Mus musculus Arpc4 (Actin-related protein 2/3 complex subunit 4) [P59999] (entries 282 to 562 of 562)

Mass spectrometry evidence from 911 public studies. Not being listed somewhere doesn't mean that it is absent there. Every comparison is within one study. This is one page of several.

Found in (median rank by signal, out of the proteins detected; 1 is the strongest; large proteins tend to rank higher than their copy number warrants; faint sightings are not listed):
• colon crypt stem cells  #530 of 1600 (1 study)
• 2-cell embryo  #570 of 1800 (2 studies, 220 to 920)
• left ventricle  #930 of 4800 (5 studies, 630 to 1500)
• ear dermis  #590 of 2000 (1 study)
• ventral mesencephalon  #520 of 1500 (1 study)
• MC3T3 cells  #300 of 480 (1 study)
• anterior presomitic mesoderm  #1200 of 7500 (1 study)
• lineage-negative bone marrow cells  #860 of 4000 (1 study)
• lymph node T cells  #1200 of 7000 (1 study)
• extensor digitorum longus muscle  #800 of 3400 (2 studies, 710 to 900)
• MH22a cells  #1100 of 6300 (1 study)
• pulmonary artery smooth muscle cells  #650 of 2200 (1 study)
• colon secretory progenitor cells  #470 of 1100 (1 study)
• Th17 cells  #950 of 4600 (2 studies, 230 to 1700)
• embryonic heart ventricle  #320 of 500 (1 study)
• granulosa cells  #810 of 3200 (1 study)
• back skin dermis  #630 of 1900 (1 study)
• skin fibroblasts  #1100 of 5400 (1 study)
• skeletal muscle endothelial cells  #420 of 810 (1 study)
• skeletal muscle  #870 of 3500 (14 studies, middle half 780 to 1100)
• tendon  #810 of 3000 (2 studies, 420 to 1200)
• neural retina  #1200 of 6200 (2 studies, 600 to 1800)
• Purkinje cells  #770 of 2600 (1 study)
• soleus muscle  #990 of 4200 (7 studies, 580 to 1600)
• primary myoblasts  #1100 of 5000 (2 studies, 930 to 1200)
• B16-F10 cells  #1300 of 7400 (1 study)
• preCFU-E bone marrow progenitors  #1000 of 4400 (1 study)
• heart  #930 of 3600 (33 studies, middle half 660 to 1400)
• testis  #1100 of 5200 (9 studies, middle half 750 to 1600)
• right ventricle  #1100 of 4900 (3 studies, 580 to 1200)
• posterior presomitic mesoderm  #1300 of 7400 (1 study)
• embryonic stem cells  #1100 of 5000 (25 studies, middle half 690 to 1500)
• RIL-175 cells  #690 of 1900 (1 study)
• oocytes and preimplantation embryos  #810 of 2600 (1 study)
• cortical GFP-negative cells  #990 of 3900 (2 studies, 580 to 1400)
• muscle  #950 of 3500 (2 studies, 660 to 1200)
• kidney cortex  #670 of 1700 (2 studies, 530 to 810)
• TtT/GF cells  #740 of 2000 (1 study)
• Th2 cells  #1400 of 7100 (1 study)
• cortical projection neurons  #650 of 1400 (1 study)
• liver sinusoidal endothelial cells  #1400 of 6500 (1 study)
• spermatogonia  #1400 of 5900 (2 studies, 1300 to 1400)
• spinal cord stem cell cultures  #1300 of 4900 (1 study)
• alveolar type 2 cells  #1100 of 3700 (1 study)
• LSK hematopoietic stem and progenitor cells  #700 of 1500 (1 study)
• ventral tegmental area  #1000 of 3200 (1 study)
• heart endothelial cells  #520 of 820 (1 study)
• flexor digitorum brevis muscle  #740 of 1700 (1 study)
• cortical neurons (Mus musculus with West Nile virus)  #1300 of 4800 (1 study)
• EpH4 cells  #780 of 1800 (1 study)
• cardiomyocytes  #1200 of 3900 (2 studies, 480 to 1900)
• CGR8 cells  #1500 of 6000 (1 study)
• heart infarct border zone  #1000 of 2900 (1 study)
• heart left ventricle  #1000 of 2900 (7 studies, 740 to 1500)
• retinal progenitor cells  #1300 of 4700 (1 study)
• gastrocnemius muscle  #1100 of 3400 (5 studies, 990 to 1300)
• embryo head  #1700 of 7400 (1 study)
• reticulocytes  #880 of 2000 (1 study)
• diaphragm  #1600 of 6100 (1 study)
• MPC3 cells  #1000 of 2500 (1 study)
• skeletal muscle fibers  #890 of 1800 (1 study)
• cardiac endothelial cells  #1000 of 2100 (1 study)
• intestinal smooth muscle  #680 of 960 (1 study)
• intestinal villus  #700 of 1000 (1 study)
• lung fibroblasts  #1900 of 7100 (1 study)
• B16 cells  #1800 of 5600 (1 study)
• spermatocytes  #2000 of 7000 (1 study)
• LLC cells  #1800 of 5500 (1 study)
• pancreatic cancer organoids  #1700 of 5100 (1 study)
• triceps brachii muscle  #1100 of 2000 (1 study)
• sperm  #1700 of 4200 (3 studies, 980 to 1700)
• NSC-34 cells  #2100 of 6300 (1 study)
• quadriceps muscle  #1700 of 4200 (2 studies, 1300 to 2200)
• cerebrospinal fluid  #1200 of 1900 (3 studies, 990 to 1300)
• E0771 cells  #2100 of 6000 (1 study)
• lacrimal gland  #1000 of 1500 (1 study)
• rectus femoris muscle  #1400 of 2700 (1 study)
• colon epithelium (Mus musculus with Citrobacter rodentium)  #2300 of 6300 (1 study)
• urine  #1300 of 2000 (1 study)
• round spermatids  #2300 of 6100 (2 studies, 2000 to 2600)
• KPK cells  #1800 of 3700 (1 study)
• ML-1 cells  #2600 of 7000 (1 study)
• muscle satellite cells  #1600 of 2700 (1 study)
• KP-1 cells  #2200 of 3600 (1 study)

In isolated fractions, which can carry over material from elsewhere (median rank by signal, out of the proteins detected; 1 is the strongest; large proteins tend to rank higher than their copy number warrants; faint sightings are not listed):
• bone marrow, cytoplasm  #29 of 7300 (1 study)
• bone marrow neutrophils, neutrophil extracellular traps  #34 of 4600 (1 study)
• bone marrow neutrophils, neutrophil extracellular traps (Mus musculus with SFTS virus)  #42 of 4200 (1 study)
• C2C12 cells, nucleus  #55 of 5800 (1 study)
• T-cell blasts, T-cell immunological synaptosomes  #54 of 3300 (1 study)
• cortical neuron soma, soma  #94 of 5800 (1 study)
• cortical neuron neurites, neurites  #94 of 4500 (1 study)
• brain microvessels, microvascular fragments  #140 of 9100 (1 study)
• splenic dendritic cells, plasma membrane  #62 of 1400 (1 study)
• hippocampus, cytosol  #150 of 7800 (1 study)
• C2C12 cells, cytoplasm  #170 of 6900 (1 study)
• hippocampus, P2 membrane fraction  #110 of 2900 (1 study)
• bone marrow, membranes  #200 of 8500 (1 study)
• cerebral cortex, cytosol  #230 of 8200 (1 study)
• cortical cultures, culture medium (Mus musculus with Human alphaherpesvirus 1)  #140 of 2600 (1 study)
• cerebral cortex, synaptic fraction  #110 of 1700 (1 study)
• gonadal white adipocytes, culture medium  #240 of 6900 (1 study)
• E0771 LM2 cells, plasma membrane  #180 of 3300 (1 study)
• small intestinal epithelial cells, cytosol  #240 of 4900 (1 study)
• cortical cultures, culture medium  #170 of 2500 (1 study)
• hippocampus, soluble fraction  #140 of 1500 (1 study)
• lung, nuclear extract  #320 of 7400 (1 study)
• bone marrow-derived macrophages, culture medium  #130 of 1200 (1 study)
• pancreatic cancer cell lines, culture medium  #98 of 650 (1 study)
• T cells, extracellular vesicles  #97 of 620 (1 study)
• 4T1 cells, big extracellular vesicles  #100 of 620 (1 study)
• cytotoxic T cells, extracellular vesicles  #100 of 590 (1 study)
• bone marrow c-Kit+ cells, culture medium  #140 of 1000 (1 study)
• mesothelial cells, cytosol  #280 of 4200 (1 study)
• stem cells, chromatin  #290 of 4300 (1 study)
• fibroblasts, culture medium  #200 of 1900 (2 studies, 170 to 230)
• cerebral cortex, synaptosomes  #390 of 6400 (2 studies, 310 to 470)
• J774 macrophages, light membranes  #270 of 3100 (1 study)
• hepatic stellate cells, cytosol  #280 of 3100 (1 study)
• cortical neurons, membranes  #220 of 1900 (1 study)
• SCLC cells, extracellular vesicles  #250 of 2300 (1 study)
• liver, extracellular vesicles  #200 of 1400 (1 study)
• small intestinal epithelial cells, membranes  #460 of 6400 (1 study)
• cancer-associated fibroblasts, culture medium  #340 of 3400 (1 study)
• T-cell blasts, exosomes  #340 of 3100 (1 study)
• pancreas, extracellular matrix-enriched fraction  #220 of 1200 (1 study)
• brain, extracellular vesicles  #260 of 1600 (4 studies, 160 to 520)
• hepatic stellate cells, membranes  #400 of 3900 (1 study)
• striatum, synaptosomes  #590 of 7800 (1 study)
• hippocampus, synaptosomes  #420 of 3900 (6 studies, 85 to 480)
• HCA1 hepatocellular carcinoma cells, extracellular vesicles  #160 of 560 (1 study)
• astrocytes, culture medium  #400 of 3400 (1 study)
• RAW264.7 cells, culture medium  #180 of 680 (1 study)
• striatum, extracellular vesicles  #200 of 790 (1 study)
• Tm1 cells, culture medium  #220 of 940 (1 study)
• frontal cortex, synaptosomes  #390 of 3000 (1 study)
• mesothelial cells, membranes  #570 of 6000 (1 study)
• kidney, nuclear extract  #630 of 7200 (1 study)
• liver, nuclear extract  #600 of 6500 (1 study)
• cortical neurons, axons  #250 of 1100 (1 study)
• Melan-a cells, culture medium  #230 of 850 (1 study)
• striatum synaptosomes, synaptosomes  #400 of 2500 (1 study)
• embryonic fibroblasts, chromatin gradient fraction 4  #340 of 1900 (1 study)
• Neuro-2a cells, insoluble fraction  #230 of 800 (1 study)
• pancreatic cancer cells, culture medium  #430 of 2800 (1 study)
• Neuro-2a cells, soluble fraction  #300 of 1300 (1 study)
• iKras PDAC cells, OOPS organic phase  #440 of 2600 (1 study)
• striatum, synaptic membranes  #460 of 2700 (2 studies, 420 to 500)
• cultured cancer cell lines, extracellular vesicles  #340 of 1400 (1 study)
• hepatocytes, culture medium  #350 of 1400 (1 study)
• lung, extracellular vesicles  #490 of 2600 (1 study)
• synaptosomes  #520 of 3000 (1 study)
• cerebellum, synaptic membranes  #540 of 3000 (1 study)
• intestinal organoids, mitochondria  #510 of 2700 (1 study)
• splenic dendritic cells, intracellular compartment  #380 of 1500 (1 study)
• skeletal muscle, soluble fraction  #580 of 3100 (1 study)
• hippocampus, synaptic membranes  #570 of 2900 (1 study)
• inferior colliculus, synaptosome-enriched P2 fraction  #730 of 4700 (1 study)
• skeletal muscle, insoluble fraction  #450 of 1800 (1 study)
• embryonic fibroblasts, cytoplasm  #480 of 2000 (1 study)
• tail tendon, soluble fraction  #550 of 2600 (1 study)
• 9091 pancreatic cancer cells, culture medium  #580 of 2700 (1 study)
• macrophages, ribosomes  #420 of 1400 (1 study)
• prefrontal cortex, synaptic membranes  #620 of 3100 (1 study)
• liver, membranes  #670 of 3500 (1 study)
• brain endothelial cells, culture medium  #520 of 2000 (1 study)
• brain and spinal cord, myelin  #760 of 4400 (1 study)
• embryonic stem cells, nucleus  #850 of 5400 (2 studies, 550 to 1200)
• dermal microvascular endothelial cells, extracellular vesicles  #670 of 3300 (1 study)
• liver, mitochondria  #570 of 2400 (2 studies, 510 to 630)
• RAW264.7 cells, phagosomes  #640 of 2800 (1 study)
• brain endothelial cells, extracellular vesicles  #850 of 4900 (1 study)
• liver, cytoplasm  #1100 of 6600 (1 study)
• heart, mitochondria  #610 of 2100 (2 studies, 330 to 880)
• 8661 pancreatic cancer cells, culture medium  #680 of 2600 (1 study)
• embryonic fibroblasts, membranes  #800 of 3700 (1 study)
• embryonic stem cells, nuclear extract  #720 of 2700 (1 study)
• brain, mitochondria  #680 of 2400 (3 studies, 320 to 730)
• heart, decellularized extracellular matrix  #720 of 2600 (1 study)
• embryonic stem cells, cytosol  #820 of 3300 (1 study)
• primary hepatocytes, culture medium  #770 of 2900 (1 study)
• retina, membranes  #980 of 4200 (1 study)
• brown adipocytes, mitochondria  #920 of 3200 (1 study)
• GT1-7 cells, mitochondria  #950 of 3400 (1 study)
• brown adipose tissue, mitochondria  #1100 of 4300 (1 study)
• heart left ventricle, soluble fraction  #1100 of 3800 (1 study)
• brain, synaptoneurosomes  #1200 of 4300 (1 study)
• cerebral cortex, synaptoneurosomes  #1400 of 5500 (2 studies, 600 to 2300)
• gastrocnemius muscle, soluble fraction  #1300 of 4300 (1 study)
• pluripotent stem cells, chromatin  #1600 of 5600 (1 study)

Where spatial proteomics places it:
• actin cytoskeleton  kidney, liver, tibialis anterior muscle

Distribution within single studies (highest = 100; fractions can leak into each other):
• left atrium 100, right atrium 91, right ventricle 76, left ventricle 49
• podocytes 100, mesangial cells 74, glomerular endothelial cells 28
• spleen 100, thymus 39, lung 39, kidney 9
• tendon 100, muscle-tendon junction 48, skeletal muscle 35
• cultured microglia 100, microglia 32, BV-2 cells 27
• brain 100, kidney 59, liver 56
• bone marrow 100, spleen 94, brain 83, large intestine 63, down to skeletal muscle 18
• fractions of neural stem cells: cytosol 100, whole 55, nucleus 27
• fractions of 4T1 cells: blebbisomes 100, 2800 g pellet 52, large extracellular vesicles 52, motile vesicles 29, down to small extracellular vesicles 20

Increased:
• adipocyte-derived extracellular vesicles from epididymal white adipose tissue of male C57BL/6J mice, isolated by ultracentrifugation | obese vs lean mice, ultracentrifugation-isolated AdEVs | 2.1× (n=4)
• adipocyte-derived extracellular vesicles from epididymal white adipose tissue of male C57BL/6J mice, isolated by size-exclusion chromatography | obese vs lean mice, SEC-isolated AdEVs | quantified only in obese SEC (n=4)
• blastocysts from C57BL/6J female x PWK/PhJ male mice, cultured in vitro from 8-cell embryos vs full-grown oocytes of C57BL/6J female mice | blastocyst vs full-grown oocyte | 1.6× (n=2)
• single pre-implantation mouse embryos | mTOR inhibitor (5 days) vs normal E4.5 | 1.5× (n=4)
• membrane fraction of bone marrow cells from INR leukemic mice co-cultured with bone marrow endothelial cells | Compound 27 Elovl1 inhibitor (7 days) vs vehicle | 1.5× (n=3)
• bronchoalveolar lavage fluid of mice | LPS (48 h) vs unchallenged, wild type mice | 2.4×
• bronchoalveolar lavage fluid of mice | LPS (48 h) vs unchallenged, mannose receptor knockout mice | 2.5×
• decellularized extracellular matrix of colon from mice | DSS colitis day 80 vs healthy | 2.5× (n=5)
• epididymal visceral white adipose tissue of mice | 4 weeks high-fat diet then 4 weeks chow vs 8 weeks regular chow | 2.2× (n=5)
• heart tissue of mice | heterozygous Chchd10 mutant knock-in vs wild type | 1.6× (n=4)
• neutrophils differentiated from mouse Hoxb8 cells for 4 days vs mouse Hoxb8 cell-derived progenitors, before differentiation | day 4 neutrophils vs day 0 progenitors, control cells | 3.7× (n=3)
• immortalized bone-marrow-derived macrophages from mice | Pam3CSK4 (100 ng/mL, 6 h) vs untreated | 1.5× (n=3)
• immortalized bone-marrow-derived macrophages from mice | Pam3CSK4 priming then transfected Kdo2-lipid A vs untreated | 1.5× (n=3)
• kidney of adult mice | unilateral ureteral obstruction vs sham operation | 2.4× (n=5)
• liver of BALB/c nude mice | SEKI melanoma xenograft cachexia vs tumour-free controls, females | 1.3× (n=2)
• cytoplasmic fraction of livers from 3-month-old C57BL/6 mice | hepatocyte-specific Atg7 knockout vs control | 1.6×
• cultured primary mouse mast cells | IgE and IL-33 vs untreated | 1.6× (n=4)
• cultured primary mouse mast cells | IgE, IL-4 and IL-33 vs untreated | 1.8× (n=4)
• mouse NIH-3T3 fibroblasts | valinomycin vs vehicle | 1.5× (n=3)
• oocytes isolated from mouse ovaries | postnatal day 15 vs day 10 | 1.7× (n=6)
• primary hepatocytes isolated from liver of adult male C57BL/6NTac mice and 2D-cultured vs liver of adult male C57BL/6NTac mice | 24 h 2D culture of primary hepatocytes vs whole liver | 9.1× (n=8)
• right ventricle of mice | Pkp2 conditional knockout vs control | 2× (n=5)
• right ventricle of adult mice | high-fat diet, L-NAME and chronic hypoxia vs standard chow diet | 1.5× (n=4)
• back skin of adult mice | imiquimod with vehicle gel vs vehicle gel only | 1.9× (n=6)
• spleen of C57BL/6J mice | 4 weeks vs 1 week of age | 2× (n=10)
• superior mesenteric artery of 14-week-old mice | smooth muscle-specific LRP1 knockout vs wild type | 1.5× (n=4)
• testis of 11-month-old male mice | human aromatase overexpression (AROM+) vs wild type | 1.8× (n=3)

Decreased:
• primary B cells from mouse lymph nodes, activated in culture | LPS + IL-4 stimulation vs naive | 2.2× (n=3)
• CD19+ B cells sorted from lymph nodes of adult C57BL/6 mice | LPS and IL-4 (24 h) vs naive | 1.6× (n=3)
• B cells purified from lymph nodes of adult C57BL/6 mice | anti-CD40 + IL-4 (40 h) vs naive | 1.7× (n=3)
• B cells purified from lymph nodes of adult C57BL/6 mice | anti-IgM (40 h) vs naive | 1.5× (n=3)
• B cells purified from lymph nodes of adult C57BL/6 mice | anti-IgM + anti-CD40 (40 h) vs naive | 1.7× (n=3)
• B cells purified from lymph nodes of adult C57BL/6 mice | anti-IgM + anti-CD40 + IL-4 (40 h) vs naive | 2.1× (n=3)
• B cells purified from lymph nodes of adult C57BL/6 mice | anti-IgM + IL-4 (40 h) vs naive | 2.2× (n=3)
• primary CD4+ T cells from mice transduced with an empty vector | CD3/CD28 activation for 48 h vs non-stimulated, empty vector | 1.5× (n=4)
• CD8+ T cells from wild-type mice | CD3/CD28 stimulation for 48 h vs not stimulated, Foxk1 knockout | 2.3× (n=4)
• EpCAM+ colonic epithelial cells sorted from distal colon of C57BL/6 mice | wild-type C. rodentium-attached cells (6 dpi) vs uninfected | 2× (n=3)
• EpCAM+ colonic epithelial cells sorted from distal colon of C57BL/6 mice | CRM12 C. rodentium-attached cells (6 dpi) vs uninfected | 2.1× (n=3)
• mouse embryonic fibroblasts and early iPSC colonies during reprogramming with Yamanaka factors | CYLD-deficient vs wild-type, day 4 of reprogramming | 1.8× (n=3)
• hippocampus of 10-week-old male mice | CMTR1 conditional knockout (Emx1-Cre) vs wild type | 1.3× (n=4)
• inguinal white adipose tissue of adult male C57BL/6J mice | high-fat diet-induced obesity vs chow-fed control | 3.2× (n=5)
• intestinal epithelial cells isolated from the colon of mice | wild-type Citrobacter rodentium infection vs uninfected | 1.4× (n=2)
• mitochondria isolated from liver of adult C3H/HeJ mice | DEN-induced tumor vs saline-treated liver | 2.8× (n=8)
• mitochondria isolated from liver of adult C3H/HeJ mice | DEN-induced tumor vs nontumor tissue of DEN-treated mice | 2.2× (n=9)
• oocyte-like cells (mini-oocytes) induced in culture from mouse embryonic stem cells vs fully grown oocytes collected from ovaries of mice | 4F mini-oocytes (day 21) vs in vivo fully grown oocytes | 2× (n=3)
• mouse NIH-3T3 fibroblasts | valinomycin with oleic acid vs valinomycin alone | 1.5× (n=3)

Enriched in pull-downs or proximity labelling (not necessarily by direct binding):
• anti-GFP pull-downs from mouse CAD cells | GFP-Eps8 pull-down vs GFP alone, both untreated | 21× (n=5)
• anti-GFP pull-downs from mouse CAD cells | GFP-Eps8 pull-down vs GFP alone, both treated with 50 µM CK-666 for 1 h | 31× (n=5)
• anti-HDAC6 pull-downs from mouse fibroblast cells | HDAC6 pull-down in wild-type vs HDAC6 knockout cells, both infected with influenza A virus | 15× (n=3)
• RIME antibody pull-downs from mouse Neuro-2a cells | anti-ARGLU1 pull-down vs IgG, both vehicle-treated | quantified only in ARGLU1 vehicle (n=2)
• streptavidin pull-downs from mouse N2a cells stably expressing myc-APEX2-CCNF | APEX2-CCNF biotinylation with biotin-phenol vs without biotin-phenol | 3.7× (n=3)
• anti-FLAG pull-downs from conditionally immortalized mouse podocytes (hsMPs) expressing 3XFLAG-tagged protein | 3XFLAG-YAP pull-down vs 3XFLAG-Ruby pull-down | quantified only in YAP bait (n=5)
• anti-FLAG pull-downs from conditionally immortalized mouse podocytes (hsMPs) expressing 3XFLAG-tagged protein | 3XFLAG-TAZ pull-down vs 3XFLAG-Ruby pull-down | quantified only in TAZ bait (n=5)

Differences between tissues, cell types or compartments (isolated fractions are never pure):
• Mus musculus 4T1 cells | big EVs vs small EVs | 2.5× higher (n=3)
• extracellular vesicles from mouse 4T1 breast cancer cells | MoVes vs small EVs | 1.5× higher (n=3)
• extracellular vesicles from mouse 4T1 breast cancer cells | MoVes vs large EVs | 2× lower (n=3)
• Mus musculus | brain capillary fraction vs whole brain lysate | 1.8× lower (n=4)
• Mus musculus | GFP-positive interneurons vs GFP-negative cells, both from sham mice | 2× lower (n=6)
• Mus musculus | GFP-positive interneurons vs GFP-negative cells, both sham | 1.9× lower (n=6)
• Mus musculus | dorsal spinal cord vs dorsal root ganglia | 1.6× higher (n=6)
• Mus musculus | heart vs skeletal muscle | 1.6× lower (n=4)
• Mus musculus | hippocampus vs cerebral cortex | 1.6× higher (n=16)
• Mus musculus | kidney vs brain | 1.7× lower (n=2)
• Mus musculus | abscess vs cortex, 4 days post infection | 3.1× higher (n=3)
• heart tissue of mice | left atrium vs left ventricle | 1.9× higher (n=3)
• Mus musculus | liver vs brain | 1.5× lower (n=2)
• Mus musculus | liver vs brain | 1.8× lower (n=2)
• Mus musculus | lung vs kidney | 3.6× higher (n=3)
• Mus musculus membranes | lung vs liver | 5× higher (n=3)
• Mus musculus | mesangial cells vs endothelial cells | 2.6× higher (n=5)
• mouse neural stem cells | nucleus vs whole cell input | 2.1× lower (n=4)
• mouse neural stem cells | nucleus vs cytosol | 3.8× lower (n=4)
• Mus musculus | sorted mast cells vs total peritoneal exudate cells | 2.2× lower (n=6)
• Mus musculus | podocytes vs endothelial cells | 3.3× higher (n=5)
• Mus musculus | preCFU-E vs preMegE, both wild type | 1.6× lower (n=3)
• Mus musculus T-cell blasts | TIS vs parental cell lysate | 7.9× higher (n=3)
• Mus musculus T-cell blasts | TIS vs parental cell lysate | 3.2× higher (n=3)
• Mus musculus T-cell blasts | exosomes vs parental cell lysate | 3.2× higher (n=3)
• soleus muscle of mice, dissected into parts | tendon vs central muscle | 2.8× higher (n=4)
• soleus muscle of mice, dissected into parts | tendon vs muscle-tendon junction | 1.9× higher (n=4)
• Mus musculus | thymus vs spleen | 2.8× lower (n=3)